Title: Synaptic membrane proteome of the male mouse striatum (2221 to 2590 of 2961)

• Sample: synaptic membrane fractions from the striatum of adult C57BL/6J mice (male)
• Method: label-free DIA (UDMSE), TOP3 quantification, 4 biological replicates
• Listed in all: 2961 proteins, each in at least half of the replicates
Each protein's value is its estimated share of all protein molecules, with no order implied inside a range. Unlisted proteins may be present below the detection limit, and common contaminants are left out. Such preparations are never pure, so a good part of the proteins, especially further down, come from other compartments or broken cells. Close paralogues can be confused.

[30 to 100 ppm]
gene	accession	protein_name	known_location
Abca2	P41234	ATP-binding cassette sub-family A member 2	endosome membrane and lysosome
Abce1	P61222	ATP-binding cassette sub-family E member 1	cytoplasm and mitochondrion
Abcf2	Q99LE6	ATP-binding cassette sub-family F member 2	
Abl2	Q4JIM5	Tyrosine-protein kinase ABL2	cytoplasm and cytoskeleton
Acaa1b	Q8VCH0	3-ketoacyl-CoA thiolase B, peroxisomal	peroxisome
Acad10	Q8K370	Acyl-CoA dehydrogenase family member 10	
Acp6	Q8BP40	Lysophosphatidic acid phosphatase type 6	mitochondrion
Adgrl2	Q8JZZ7	Adhesion G protein-coupled receptor L2	postsynaptic cell membrane
Adgrv1	Q8VHN7	Adhesion G-protein coupled receptor V1	cell membrane and cell projection
Ado	Q6PDY2	2-aminoethanethiol dioxygenase	
Agap1	Q8BXK8	Arf-GAP with GTPase, ANK repeat and PH domain-containing protein 1	cytoplasm
Agpat4	Q8K4X7	1-acyl-sn-glycerol-3-phosphate acyltransferase delta	endoplasmic reticulum
Ak5	Q920P5	Adenylate kinase isoenzyme 5	cytoplasm
Akap10	O88845	A-kinase anchor protein 10, mitochondrial	mitochondrion and membrane
Angel2	Q8K1C0	Protein angel homolog 2	
Ankmy2	Q3TPE9	Ankyrin repeat and MYND domain-containing protein 2	cell projection and cilium
Anp32b	Q9EST5	Acidic leucine-rich nuclear phosphoprotein 32 family member B	nucleus
Apbb1	Q9QXJ1	Amyloid beta precursor protein binding family B member 1	cell membrane and cytoplasm
Apc	Q61315	Adenomatous polyposis coli protein	cell junction and adherens junction
Aplp2	Q06335	Amyloid beta precursor like protein 2	cell membrane and nucleus
Appl1	Q8K3H0	DCC-interacting protein 13-alpha	early endosome membrane and nucleus
Arfgap3	Q9D8S3	ADP-ribosylation factor GTPase-activating protein 3	cytoplasm and Golgi
Arfgef3	Q3UGY8	Brefeldin A-inhibited guanine nucleotide-exchange protein 3	cytoplasmic vesicle and secretory vesicle
Arhgap5	P97393	Rho GTPase-activating protein 5	cytoplasm and cell membrane
Arhgef12	Q8R4H2	Rho guanine nucleotide exchange factor 12	cytoplasm and membrane
Arl1	P61211	ADP-ribosylation factor-like protein 1	Golgi and membrane
Asap1	Q9QWY8	Arf-GAP with SH3 domain, ANK repeat and PH domain-containing protein 1	cytoplasm and membrane
Asap2	Q7SIG6	Arf-GAP with SH3 domain, ANK repeat and PH domain-containing protein 2	cytoplasm and Golgi
Asph	Q8BSY0	Aspartyl/asparaginyl beta-hydroxylase	endoplasmic reticulum and sarcoplasmic reticulum membrane
Astn2	Q80Z10	Astrotactin-2	membrane and perikaryon
Atp8a2	P98200	Phospholipid-transporting ATPase IB	membrane and Golgi
Atxn10	P28658	Ataxin-10	cytoplasm and perinuclear region
Bahcc1	Q3UHR0	BAH and coiled-coil domain-containing protein 1	
Banf1	O54962	Barrier-to-autointegration factor	nucleus and chromosome
Bod1l	E9Q6J5	Biorientation of chromosomes in cell division protein 1-like 1	chromosome
Brca2	P97929	Breast cancer type 2 susceptibility protein homolog	nucleus and cytoplasm
Brinp2	Q6DFY8	BMP/retinoic acid-inducible neural-specific protein 2	secreted
Btbd8	D3YUB6	BTB/POZ domain-containing protein 8	cell projection and axon
Bub3	Q9WVA3	Mitotic checkpoint protein BUB3	nucleus and chromosome
Cacna1c	Q01815	Voltage-dependent L-type calcium channel subunit alpha-1C	cell membrane and sarcolemma
Cacnb2	Q8CC27	Voltage-dependent L-type calcium channel subunit beta-2	cell membrane and sarcolemma
Cacng7	P62956	Voltage-dependent calcium channel gamma-7 subunit	cell membrane
Cadps2	Q8BYR5	Calcium-dependent secretion activator 2	cytoplasmic vesicle membrane and synapse
Cage1	Q5IR70	Cancer-associated gene 1 protein homolog	
Calb1	P12658	Calbindin	
Ccar2	Q8VDP4	Cell cycle and apoptosis regulator protein 2	nucleus and cytoplasm
Ccdc186	Q8C9S4	Coiled-coil domain-containing protein 186	
Cdc42ep4	Q9JM96	Cdc42 effector protein 4	endomembrane system and cytoplasm
Cdh6	P97326	Cadherin-6	cell membrane
Cdh9	P70407	Cadherin-9	cell membrane
Cfap36	Q8C6E0	Cilia- and flagella-associated protein 36	nucleus and cytoplasm
Chd6	A3KFM7	Chromodomain-helicase-DNA-binding protein 6	nucleus and nucleoplasm
Chmp6	P0C0A3	Charged multivesicular body protein 6	endomembrane system and endosome membrane
Clcc1	Q99LI2	Chloride channel CLIC-like protein 1	endoplasmic reticulum
Clcn3	P51791	H(+)/Cl(-) exchange transporter 3	cytoplasmic vesicle and secretory vesicle membrane
Clic4	Q9QYB1	Chloride intracellular channel protein 4	cytoplasm and cytoskeleton
Clip1	Q922J3	CAP-Gly domain-containing linker protein 1	cytoplasm and cytoskeleton
Clmn	Q8C5W0	Calmin	membrane and cytoplasm
Clstn1	Q9EPL2	Calsyntenin-1	postsynaptic cell membrane and endoplasmic reticulum
Cltb	Q6IRU5	Clathrin light chain B	cytoplasmic vesicle membrane and membrane
Cnbp	P53996	CCHC-type zinc finger nucleic acid binding protein	nucleus and cytoplasm
Cnnm1	Q0GA42	Metal transporter CNNM1	cell membrane
Col6a4	A2AX52	Collagen alpha-4(VI) chain	secreted and extracellular space
Col6a5	A6H584	Collagen alpha-5(VI) chain	secreted and extracellular space
Comt	O88587	Catechol O-methyltransferase	cytoplasm and cell membrane
Copb1	Q9JIF7	Coatomer subunit beta	cytoplasm and Golgi
Copg2	Q9QXK3	Coatomer subunit gamma-2	cytoplasm and cytosol
Cops7a	Q9CZ04	COP9 signalosome complex subunit 7a	cytoplasm and nucleus
Cplx1	P63040	Complexin-1	cytoplasm and cytosol
Cplx2	P84086	Complexin-2	cytoplasm and cytosol
Cpm	Q80V42	Carboxypeptidase M	cell membrane
Cpne4	Q8BLR2	Copine-4	
Crk	Q64010	Adapter molecule crk	cytoplasm and cell membrane
Csnk1g1	Q8BTH8	Casein kinase I isoform gamma-1	cytoplasm
Csnk1g2	Q8BVP5	Casein kinase I isoform gamma-2	cytoplasm and cell cortex
Cspg4	Q8VHY0	Chondroitin sulfate proteoglycan 4	cell membrane and apical cell membrane
Cul5	Q9D5V5	Cullin-5	nucleus
Cyth1	Q9QX11	Cytohesin-1	cell membrane and cytoplasm
D1Pas1	P16381	Putative ATP-dependent RNA helicase Pl10	
Dbn1	Q9QXS6	Drebrin	cytoplasm and cell projection
Ddrgk1	Q80WW9	DDRGK domain-containing protein 1	endoplasmic reticulum
Ddt	O35215	D-dopachrome decarboxylase	cytoplasm
Dgkg	Q91WG7	Diacylglycerol kinase gamma	membrane and cytoplasm
Dhx15	O35286	ATP-dependent RNA helicase DHX15	nucleus and nucleolus
Diablo	Q9JIQ3	Diablo IAP-binding mitochondrial protein	mitochondrion and cytoplasm
Diaph1	O08808	Protein diaphanous homolog 1	cell membrane and cell projection
Dmac2l	Q9CRA7	ATP synthase subunit s, mitochondrial	mitochondrion
Dnajb5	O89114	DnaJ homolog subfamily B member 5	
Dnajc16	Q80TN4	DnaJ homolog subfamily C member 16	endoplasmic reticulum
Dnajc19	Q9CQV7	Mitochondrial import inner membrane translocase subunit TIM14	mitochondrion
Dnajc30	P59041	DnaJ homolog subfamily C member 30, mitochondrial	mitochondrion
Dock5	B2RY04	Dedicator of cytokinesis protein 5	cytoplasm and cell membrane
Dock7	Q8R1A4	Dedicator of cytokinesis protein 7	cell projection and axon
Ech1	O35459	Delta(3,5)-Delta(2,4)-dienoyl-CoA isomerase, mitochondrial	mitochondrion and peroxisome
Ecpas	Q6PDI5	Proteasome adapter and scaffold protein ECM29	endoplasmic reticulum and endosome
Ehbp1	Q69ZW3	EH domain-binding protein 1	cytoplasm and membrane
Eif2s2	Q99L45	Eukaryotic translation initiation factor 2 subunit 2	cytoplasm and cytosol
Eif3a	P23116	Eukaryotic translation initiation factor 3 subunit A	cytoplasm and cytoskeleton
Eif3c	Q8R1B4	Eukaryotic translation initiation factor 3 subunit C	cytoplasm
Eif4b	Q8BGD9	Eukaryotic translation initiation factor 4B	
Eif5a	P63242	Eukaryotic translation initiation factor 5A-1	cytoplasm and nucleus
Elmo1	Q8BPU7	Engulfment and cell motility protein 1	cytoplasm and cell membrane
Emc8	O70378	ER membrane protein complex subunit 8	endoplasmic reticulum
Endog	O08600	Endonuclease G, mitochondrial	mitochondrion
Epha7	Q61772	Ephrin type-A receptor 7	cell membrane
Ephb2	P54763	Ephrin type-B receptor 2	cell membrane and cell projection
Eps15	P42567	Epidermal growth factor receptor substrate 15	cytoplasm and cell membrane
Ermn	Q5EBJ4	Ermin	cytoplasm and cytoskeleton
Ermp1	Q3UVK0	Endoplasmic reticulum metallopeptidase 1	endoplasmic reticulum
Ero1a	Q8R180	ERO1-like protein alpha	endoplasmic reticulum and Golgi
Evl	P70429	Ena/VASP-like protein	cytoplasm and cytoskeleton
Evpl	Q9D952	Envoplakin	cell junction and desmosome
Exd2	Q8VEG4	Exonuclease 3'-5' domain-containing protein 2	mitochondrion and nucleus
Exoc2	Q9D4H1	Exocyst complex component 2	midbody and midbody ring
Exoc6b	A6H5Z3	Exocyst complex component 6B	
Fam136a	Q9CR98	Protein FAM136A	
Farsb	Q9WUA2	Phenylalanine--tRNA ligase beta subunit	cytoplasm
Fbxl20	Q9CZV8	F-box/LRR-repeat protein 20	cytoplasm
Fdxr	Q61578	NADPH:adrenodoxin oxidoreductase, mitochondrial	mitochondrion
Fgf12	P61329	Fibroblast growth factor 12	nucleus
Flad1	Q8R123	FAD synthase	cytoplasm
Fmn2	Q9JL04	Formin-2	cytoplasm and cytoskeleton
Fmr1	P35922	Fragile X messenger ribonucleoprotein 1	cytoplasm and cytoplasmic ribonucleoprotein granule
Fry	E9Q8I9	Protein furry homolog	cytoplasm and cytoskeleton
Gabrg1	Q9R0Y8	Gamma-aminobutyric acid receptor subunit gamma-1	postsynaptic cell membrane and cell membrane
Gak	Q99KY4	Cyclin-G-associated kinase	cytoplasm and perinuclear region
Gart	Q64737	Trifunctional purine biosynthetic protein adenosine-3	
Gatb	Q99JT1	Glutamyl-tRNA(Gln) amidotransferase subunit B, mitochondrial	mitochondrion
Gcsh	Q91WK5	Glycine cleavage system H protein, mitochondrial	mitochondrion
Glo1	Q9CPU0	Lactoylglutathione lyase	
Glrx2	Q923X4	Glutaredoxin-2, mitochondrial	mitochondrion and nucleus
Gna12	P27600	Guanine nucleotide-binding protein subunit alpha-12	cell membrane and lateral cell membrane
Gna14	P30677	Guanine nucleotide-binding protein subunit alpha-14	
Gnat1	P20612	Guanine nucleotide-binding protein G(t) subunit alpha-1	cell projection and cilium
Gnb3	Q61011	Guanine nucleotide-binding protein G(I)/G(S)/G(T) subunit beta-3	
Gng10	Q9CXP8	Guanine nucleotide-binding protein G(I)/G(S)/G(O) subunit gamma-10	cell membrane
Golph3	Q9CRA5	Golgi phosphoprotein 3	Golgi and mitochondrion
Gpc6	Q9R087	Glypican-6	cell membrane and secreted
Gpsm1	Q6IR34	G-protein-signaling modulator 1	cytoplasm and cytosol
Gpt2	Q8BGT5	Alanine aminotransferase 2	
Grik5	Q61626	Glutamate receptor ionotropic, kainate 5	cell membrane and postsynaptic cell membrane
Grm4	Q68EF4	Metabotropic glutamate receptor 4	cell membrane
Gstm7	Q80W21	Glutathione S-transferase Mu 7	cytoplasm
Gtpbp1	O08582	GTP-binding protein 1	cytoplasm
Hdac6	Q9Z2V5	Protein deacetylase HDAC6	cytoplasm and cytoskeleton
Hdlbp	Q8VDJ3	Vigilin	cytoplasm and nucleus
Hip1	Q8VD75	Huntingtin-interacting protein 1	cytoplasm and nucleus
Hmcn2	A2AJ76	Hemicentin-2	secreted and extracellular space
Hmgb1	P63158	High mobility group protein B1	nucleus and cytoplasm
Hnrnpab	Q99020	Heterogeneous nuclear ribonucleoprotein A/B	nucleus and cytoplasm
Hnrnpc	Q9Z204	Heterogeneous nuclear ribonucleoproteins C1/C2	nucleus
Hnrnpf	Q9Z2X1	Heterogeneous nuclear ribonucleoprotein F	nucleus and nucleoplasm
Hook3	Q8BUK6	Protein Hook homolog 3	cytoplasm and cytoskeleton
Htt	P42859	Huntingtin	cytoplasm and nucleus
Iba57	Q8CAK1	Iron-sulfur cluster assembly factor IBA57, mitochondrial	mitochondrion
Igsf9b	E9PZ19	Protein turtle homolog B	cell membrane and postsynaptic cell membrane
Il1rapl1	P59823	Interleukin-1 receptor accessory protein-like 1	cell membrane and cytoplasm
Ilk	O55222	Scaffold protein ILK	cell junction and focal adhesion
Ipo5	Q8BKC5	Importin-5	cytoplasm and nucleus
Ipo7	Q9EPL8	Importin-7	cytoplasm and nucleus
Itgav	P43406	Integrin alpha-V	cell membrane and cell junction
Jph3	Q9ET77	Junctophilin-3	cell membrane and endoplasmic reticulum
Kat2b	Q9JHD1	Histone acetyltransferase KAT2B	nucleus and cytoplasm
Kcna3	P16390	Potassium voltage-gated channel subfamily A member 3	cell membrane
Kcna6	Q61923	Potassium voltage-gated channel subfamily A member 6	cell membrane
Kcnd3	Q9Z0V1	A-type voltage-gated potassium channel KCND3	cell membrane and sarcolemma
Kcnip4	Q6PHZ8	Kv channel-interacting protein 4	cell membrane and cytoplasm
Kcnj16	Q9Z307	Inward rectifier potassium channel 16	membrane and basolateral cell membrane
Kcnq5	Q9JK45	Potassium voltage-gated channel subfamily KQT member 5	cell membrane
Kctd8	Q50H33	BTB/POZ domain-containing protein KCTD8	presynaptic cell membrane and postsynaptic cell membrane
Kif1a	P33173	Kinesin-like protein KIF1A	cytoplasm and cytoskeleton
Kif1b	Q60575	Kinesin-like protein KIF1B	cytoplasm and cytoskeleton
Kif3b	Q61771	Kinesin-like protein KIF3B	cytoplasm and cytoskeleton
Kif5a	P33175	Kinesin heavy chain isoform 5A	cytoplasm and perinuclear region
Kirrel3	Q8BR86	Kin of IRRE-like protein 3	cell membrane and cell projection
Kit	P05532	Mast/stem cell growth factor receptor Kit	cell membrane and cytoplasm
Klc2	O88448	Kinesin light chain 2	cytoplasm and cytoskeleton
Lama3	Q61789	Laminin subunit alpha-3	secreted and extracellular space
Lamtor1	Q9CQ22	Ragulator complex protein LAMTOR1	lysosome and late endosome membrane
Lamtor2	Q9JHS3	Ragulator complex protein LAMTOR2	late endosome membrane and lysosome
Lars1	Q8BMJ2	Leucine--tRNA ligase, cytoplasmic	cytoplasm
Lgi2	Q8K4Z0	Leucine-rich repeat LGI family member 2	secreted
Lingo2	Q3URE9	Leucine-rich repeat and immunoglobulin-like domain-containing nogo receptor-interacting protein 2	membrane
Lrfn1	Q2WF71	Leucine-rich repeat and fibronectin type III domain-containing protein 1	membrane and synapse
Lrrc4c	Q8C031	Leucine-rich repeat-containing protein 4C	postsynaptic cell membrane
Luc7l2	Q7TNC4	Putative RNA-binding protein Luc7-like 2	nucleus and nucleoplasm
Lypla2	Q9WTL7	Acyl-protein thioesterase 2	cytoplasm
Macrod1	Q922B1	ADP-ribose glycohydrolase MACROD1	nucleus
Magi2	Q9WVQ1	Membrane-associated guanylate kinase, WW and PDZ domain-containing protein 2	cytoplasm and late endosome
Map3k4	O08648	Mitogen-activated protein kinase kinase kinase 4	cytoplasm and perinuclear region
Map4k4	P97820	Mitogen-activated protein kinase kinase kinase kinase 4	cytoplasm
Mars2	Q499X9	Methionine--tRNA ligase, mitochondrial	mitochondrion
Mavs	Q8VCF0	Mitochondrial antiviral-signaling protein	mitochondrion and peroxisome
Mcts1	Q9DB27	Malignant T-cell-amplified sequence 1	cytoplasm
Mfn1	Q811U4	Mitofusin-1	mitochondrion
Mia2	Q91ZV0	Melanoma inhibitory activity protein 2	endoplasmic reticulum
Mpp3	O88910	MAGUK p55 subfamily member 3	apical cell membrane and cell membrane
Mprip	P97434	Myosin phosphatase Rho-interacting protein	cytoplasm and cytoskeleton
Mrpl11	Q9CQF0	Large ribosomal subunit protein uL11m	mitochondrion
Mrpl2	Q9D773	Large ribosomal subunit protein uL2m	mitochondrion
Mrpl44	Q9CY73	Large ribosomal subunit protein mL44	mitochondrion
Mrpl58	Q8R035	Large ribosomal subunit protein mL62	mitochondrion
Mrps18b	Q99N84	Small ribosomal subunit protein mS40	mitochondrion
Mrps21	P58059	Small ribosomal subunit protein bS21m	mitochondrion
Mrps25	Q9D125	Small ribosomal subunit protein mS25	mitochondrion
Mrs2	Q5NCE8	Magnesium transporter MRS2 homolog, mitochondrial	mitochondrion
Mtcl1	Q3UHU5	Microtubule cross-linking factor 1	lateral cell membrane and apical cell membrane
Myadm	O35682	Myeloid-associated differentiation marker	membrane
Myh4	Q5SX39	Myosin-4	cytoplasm and myofibril
Myo1d	Q5SYD0	Unconventional myosin-Id	cytoplasm and perikaryon
Naca	P70670	Nascent polypeptide-associated complex subunit alpha, muscle-specific form	cytoplasm and nucleus
Ndufaf6	A2AIL4	NADH dehydrogenase (ubiquinone) complex I, assembly factor 6	mitochondrion
Ndufv3	Q8BK30	NADH dehydrogenase [ubiquinone] flavoprotein 3, mitochondrial	mitochondrion
Nedd4	P46935	E3 ubiquitin-protein ligase NEDD4	cytoplasm and nucleus
Neto1	Q8R4I7	Neuropilin and tolloid-like protein 1	membrane and postsynaptic density membrane
Nfu1	Q9QZ23	NFU1 iron-sulfur cluster scaffold homolog, mitochondrial	mitochondrion and cytoplasm
Nit1	Q8VDK1	Deaminated glutathione amidase	mitochondrion and cytoplasm
Nrp1	P97333	Neuropilin-1	mitochondrion and cell membrane
Nsdhl	Q9R1J0	Sterol-4-alpha-carboxylate 3-dehydrogenase, decarboxylating	endoplasmic reticulum and lipid droplet
Nsg1	Q62092	Neuronal vesicle trafficking-associated protein 1	membrane and Golgi
Nsmf	Q99NF2	NMDA receptor synaptonuclear signaling and neuronal migration factor	nucleus and cytoplasm
Nt5m	Q8VCE6	5'(3')-deoxyribonucleotidase, mitochondrial	mitochondrion
Nubpl	Q9CWD8	Iron-sulfur cluster transfer protein NUBPL	mitochondrion
Numbl	O08919	Numb-like protein	cytoplasm
Olfm3	P63056	Noelin-3	secreted and synapse
Osbpl10	S4R1M9	Oxysterol-binding protein-related protein 10	cytoplasm and cytoskeleton
Padi2	Q08642	Protein-arginine deiminase type-2	cytoplasm
Pag1	Q3U1F9	Phosphoprotein associated with glycosphingolipid-enriched microdomains 1	cell membrane
Pdcd11	Q6NS46	Protein RRP5 homolog	nucleus and nucleolus
Pgls	Q9CQ60	6-phosphogluconolactonase	cytoplasm
Phospho1	Q8R2H9	Phosphoethanolamine/phosphocholine phosphatase	extracellular vesicle
Pigs	Q6PD26	GPI-anchor transamidase component PIGS	endoplasmic reticulum
Pik3c3	Q6PF93	Phosphatidylinositol 3-kinase catalytic subunit type 3	midbody and late endosome
Plcb3	P51432	1-phosphatidylinositol 4,5-bisphosphate phosphodiesterase beta-3	cytoplasm and membrane
Plcg1	Q62077	1-phosphatidylinositol 4,5-bisphosphate phosphodiesterase gamma-1	cell projection and lamellipodium
Plcl2	Q8K394	Inactive phospholipase C-like protein 2	cytoplasm
Plekha6	Q7TQG1	Pleckstrin homology domain-containing family A member 6	
Plppr2	Q8VCY8	Phospholipid phosphatase-related protein type 2	membrane
Ppa1	Q9D819	Inorganic pyrophosphatase	cytoplasm
Ppp1cc	P63087	Serine/threonine-protein phosphatase PP1-gamma catalytic subunit	cytoplasm and nucleus
Ppp1r12a	Q9DBR7	Protein phosphatase 1 regulatory subunit 12A	cytoplasm and cytoskeleton
Ppp1r7	Q3UM45	Protein phosphatase 1 regulatory subunit 7	nucleus
Ppp2r5a	Q6PD03	Serine/threonine-protein phosphatase 2A 56 kDa regulatory subunit alpha isoform	cytoplasm and nucleus
Ppp3r1	Q63810	Calcineurin subunit B type 1	cytoplasm and cytosol
Pptc7	Q6NVE9	Protein phosphatase PTC7 homolog	mitochondrion
Prdx4	O08807	Peroxiredoxin-4	cytoplasm and endoplasmic reticulum
Preb	Q9WUQ2	Guanine nucleotide-exchange factor SEC12	endoplasmic reticulum and nucleus
Prkar1a	Q9DBC7	cAMP-dependent protein kinase type I-alpha regulatory subunit	cell membrane
Prkcd	P28867	Protein kinase C delta type	cytoplasm and perinuclear region
Prmt8	Q6PAK3	Protein arginine N-methyltransferase 8	cell membrane
Prpf19	Q99KP6	Pre-mRNA-processing factor 19	nucleus and nucleoplasm
Prpf8	Q99PV0	Pre-mRNA-processing-splicing factor 8	nucleus
Prrc2a	Q7TSC1	Protein PRRC2A	cytoplasm and nucleus
Prune1	Q8BIW1	Exopolyphosphatase PRUNE1	cytoplasm and nucleus
Prune2	Q52KR3	Protein prune homolog 2	cytoplasm
Psap	Q61207	Prosaposin	secreted and lysosome
Psma1	Q9R1P4	Proteasome subunit alpha type-1	cytoplasm and nucleus
Psmc4	P54775	26S proteasome regulatory subunit 6B	cytoplasm and nucleus
Psmd13	Q9WVJ2	26S proteasome non-ATPase regulatory subunit 13	
Psmd14	O35593	26S proteasome non-ATPase regulatory subunit 14	
Ptbp2	Q91Z31	Polypyrimidine tract-binding protein 2	nucleus
Ptpn23	Q6PB44	Tyrosine-protein phosphatase non-receptor type 23	nucleus and cytoplasm
Pvalb	P32848	Parvalbumin alpha	
Pycr1	Q922W5	Pyrroline-5-carboxylate reductase 1, mitochondrial	mitochondrion
Pygl	Q9ET01	Glycogen phosphorylase, liver form	cytoplasm and cytosol
Pygm	Q9WUB3	Glycogen phosphorylase, muscle form	
Rab3d	P35276	Ras-related protein Rab-3D	cell membrane
Rabggta	Q9JHK4	Geranylgeranyl transferase type-2 subunit alpha	
Rabl6	Q5U3K5	Rab-like protein 6	nucleus and cytoplasm
Ralb	Q9JIW9	Ras-related protein Ral-B	cell membrane and midbody
Ralgapa1	Q6GYP7	Ral GTPase-activating protein subunit alpha-1	cytoplasm and nucleus
Ran	P62827	GTP-binding nuclear protein Ran	nucleus and cytoplasm
Rap1gap2	Q5SVL6	Rap1 GTPase-activating protein 2	cytoplasm
Rasa3	Q60790	Ras GTPase-activating protein 3	
Rasgrp1	Q9Z1S3	RAS guanyl-releasing protein 1	cytoplasm and cytosol
Rb1cc1	Q9ESK9	RB1-inducible coiled-coil protein 1	nucleus and cytoplasm
Rbmxl1	Q91VM5	RNA binding motif protein, X-linked-like-1	nucleus
Retreg2	Q6NS82	Reticulophagy regulator 2	endoplasmic reticulum
Rftn2	Q8CHX7	Raftlin-2	cell membrane
Rhoc	Q62159	Rho-related GTP-binding protein RhoC	cell membrane and cleavage furrow
Rictor	Q6QI06	Rapamycin-insensitive companion of mTOR	cell membrane and endoplasmic reticulum
Rims3	Q80U57	Regulating synaptic membrane exocytosis protein 3	synapse
Rin1	Q921Q7	Ras and Rab interactor 1	cytoplasm and membrane
Rnf17	Q99MV7	RING finger protein 17	cytoplasm and nucleus
Rp2	Q9EPK2	Protein XRP2	cell membrane and cell projection
Rps5	P97461	Small ribosomal subunit protein uS7	cytoplasm and nucleus
Rps6ka5	Q8C050	Ribosomal protein S6 kinase alpha-5	nucleus
Rrbp1	Q99PL5	Ribosome-binding protein 1	endoplasmic reticulum
Rttn	Q8R4Y8	Rotatin	cytoplasm and cytoskeleton
Ruvbl1	P60122	RuvB-like 1	nucleus and nucleoplasm
Ruvbl2	Q9WTM5	RuvB-like 2	nucleus and nucleoplasm
Safb	D3YXK2	Scaffold attachment factor B1	nucleus
Saraf	Q8R3Q0	Store-operated calcium entry-associated regulatory factor	endoplasmic reticulum
Sarm1	Q6PDS3	NAD(+) hydrolase SARM1	cytoplasm and cell projection
Scn3b	Q8BHK2	Sodium channel regulatory subunit beta-3	cell membrane
Scrn1	Q9CZC8	Secernin-1	cytoplasm
Scyl2	Q8CFE4	SCY1-like protein 2	cytoplasmic vesicle and clathrin-coated vesicle
Sdcbp	O08992	Syntenin-1	cell junction and focal adhesion
Sec63	Q8VHE0	Translocation protein SEC63 homolog	endoplasmic reticulum
Sema4a	Q62178	Semaphorin-4A	cell membrane
Sema7a	Q9QUR8	Semaphorin-7A	cell membrane
Serpinb6	Q60854	Serpin B6	cytoplasm
Serpinh1	P19324	Serpin H1	endoplasmic reticulum
Set	Q9EQU5	Protein SET	cytoplasm and cytosol
Setd7	Q8VHL1	Histone-lysine N-methyltransferase SETD7	nucleus and chromosome
Sez6l2	Q4V9Z5	Seizure 6-like protein 2	cell membrane and endoplasmic reticulum
Sf3b3	Q921M3	Splicing factor 3B subunit 3	nucleus
Sh3kbp1	Q8R550	SH3 domain-containing kinase-binding protein 1	cytoplasm and cytoskeleton
Sirt5	Q8K2C6	NAD-dependent protein deacylase sirtuin-5, mitochondrial	mitochondrion and cytoplasm
Skp1	Q9WTX5	S-phase kinase-associated protein 1	
Slc16a1	P53986	Monocarboxylate transporter 1	cell membrane and basolateral cell membrane
Slc25a44	Q8BGF9	Solute carrier family 25 member 44	mitochondrion
Slc4a1	P04919	Band 3 anion transport protein	cell membrane and basolateral cell membrane
Smap2	Q7TN29	Stromal membrane-associated protein 2	cytoplasm
Smc3	Q9CW03	Structural maintenance of chromosomes protein 3	nucleus and chromosome
Snap23	O09044	Synaptosomal-associated protein 23	cell membrane and synapse
Snrnp200	Q6P4T2	U5 small nuclear ribonucleoprotein 200 kDa helicase	nucleus
Snrpe	P62305	Small nuclear ribonucleoprotein E	cytoplasm and cytosol
Snx27	Q3UHD6	Sorting nexin-27	early endosome membrane and cytoplasm
Snx6	Q6P8X1	Sorting nexin-6	early endosome membrane and cytoplasmic vesicle
Sod1	P08228	Superoxide dismutase [Cu-Zn]	cytoplasm and nucleus
Specc1	Q5SXY1	Cytospin-B	nucleus and membrane
Spryd7	Q3TFQ1	SPRY domain-containing protein 7	
Srrm2	Q8BTI8	Serine/arginine repetitive matrix protein 2	nucleus
Srsf1	Q6PDM2	Serine/arginine-rich splicing factor 1	cytoplasm and nucleus
Stard9	Q80TF6	StAR-related lipid transfer protein 9	cytoplasm and cytoskeleton
Stim2	P83093	Stromal interaction molecule 2	endoplasmic reticulum
Strip2	Q8C9H6	Striatin-interacting proteins 2	cytoplasm
Stx8	O88983	Syntaxin-8	membrane
Svop	Q8BFT9	Synaptic vesicle 2-related protein	cytoplasmic vesicle and secretory vesicle
Tagln2	Q9WVA4	Transgelin-2	
Taldo1	Q93092	Transaldolase	nucleus and cytoplasm
Tamm41	Q3TUH1	Phosphatidate cytidylyltransferase, mitochondrial	mitochondrion
Taok2	Q6ZQ29	Serine/threonine-protein kinase TAO2	cytoplasmic vesicle membrane and cytoplasm
Tars1	Q9D0R2	Threonine--tRNA ligase 1, cytoplasmic	cytoplasm
Tbc1d10a	P58802	TBC1 domain family member 10A	cell projection and microvillus
Tbc1d15	Q9CXF4	TBC1 domain family member 15	cytoplasm
Tenm3	Q9WTS6	Teneurin-3	cell membrane and cell projection
Thsd7a	Q69ZU6	Thrombospondin type-1 domain-containing protein 7A	cell membrane and cell projection
Tjp2	Q9Z0U1	Tight junction protein 2	cell junction and adherens junction
Tm9sf4	Q8BH24	Transmembrane 9 superfamily member 4	membrane and Golgi
Tmcc2	Q80W04	Transmembrane and coiled-coil domains protein 2	endoplasmic reticulum
Tmem121b	Q99MX7	Transmembrane protein 121B	
Tmem163	Q8C996	Transmembrane protein 163	cytoplasmic vesicle and secretory vesicle
Tmpo	Q61029	Lamina-associated polypeptide 2, isoforms beta/delta/epsilon/gamma	nucleus and chromosome
Trappc9	Q3U0M1	Trafficking protein particle complex subunit 9	Golgi and endoplasmic reticulum
Trim32	Q8CH72	E3 ubiquitin-protein ligase TRIM32	cytoplasm
Trpm6	Q8CIR4	Transient receptor potential cation channel subfamily M member 6	cell membrane and apical cell membrane
Trrap	Q80YV3	Transformation/transcription domain-associated protein	nucleus
Tsc2	Q61037	Tuberin	lysosome and cytoplasm
Tsg101	Q61187	Tumor susceptibility gene 101 protein	cytoplasm and early endosome membrane
Ttc28	Q80XJ3	Tetratricopeptide repeat protein 28	cytoplasm and cytoskeleton
Txndc5	Q91W90	Thioredoxin domain-containing protein 5	endoplasmic reticulum
U2af2	P26369	Splicing factor U2AF 65 kDa subunit	nucleus
Ubap2l	Q80X50	Ubiquitin-associated protein 2-like	nucleus and chromosome
Ube2j1	Q9JJZ4	Ubiquitin-conjugating enzyme E2 J1	endoplasmic reticulum
Ube2o	Q6ZPJ3	(E3-independent) E2 ubiquitin-conjugating enzyme UBE2O	cytoplasm and nucleus
Ube3c	Q80U95	Ubiquitin-protein ligase E3C	
Upf1	Q9EPU0	Regulator of nonsense transcripts 1	cytoplasm and p-body
Ush2A	Q2QI47	Usherin	cell projection and stereocilium membrane
Vcam1	P29533	Vascular cell adhesion protein 1	cell membrane and secreted
Vps13a	Q5H8C4	Intermembrane lipid transfer protein VPS13A	mitochondrion and endoplasmic reticulum
Vps13c	Q8BX70	Intermembrane lipid transfer protein VPS13C	mitochondrion and lipid droplet
Vps28	Q9D1C8	Vacuolar protein sorting-associated protein 28 homolog	cell membrane and late endosome membrane
Vps4b	P46467	Vacuolar protein sorting-associated protein 4B	late endosome membrane
Vps50	Q8CI71	Syndetin	recycling endosome and membrane
Vps53	Q8CCB4	Vacuolar protein sorting-associated protein 53 homolog	Golgi and endosome membrane
Wdr81	Q5ND34	WD repeat-containing protein 81	early endosome membrane and late endosome membrane
Yes1	Q04736	Tyrosine-protein kinase Yes	cell membrane and cytoplasm
Zdbf2	Q5SS00	DBF4-type zinc finger-containing protein 2 homolog	